Glutathione S-transferase (VIT_01s0026g01340), Vitis vinifera

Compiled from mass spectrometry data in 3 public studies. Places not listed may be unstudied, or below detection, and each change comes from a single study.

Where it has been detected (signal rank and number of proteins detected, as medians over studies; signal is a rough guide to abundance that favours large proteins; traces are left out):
• berry skin (Vitis vinifera with Vitis labrusca)	rank 220 of 820 (1 study)
• leaf	rank 500 of 2900 (1 study)
• leaf (Vitis vinifera with Grapevine red blotch virus)	rank 560 of 3000 (1 study)
• leaf petiole	rank 700 of 3900 (1 study)
• leaf petiole (Vitis vinifera with Grapevine red blotch virus)	rank 790 of 4000 (1 study)
• berry skin	rank 430 of 940 (1 study)
• young leaf	rank 730 of 2400 (1 study)
• young leaf (Vitis vinifera with Grapevine red blotch virus)	rank 800 of 2400 (1 study)
• berry skin (Vitis vinifera with Vitis berlandieri with Vitis riparia)	rank 680 of 1000 (1 study)

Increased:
• berry mesocarp of Niagara Rosada grapevine | post-veraison vs pre-veraison | 2x (n=3)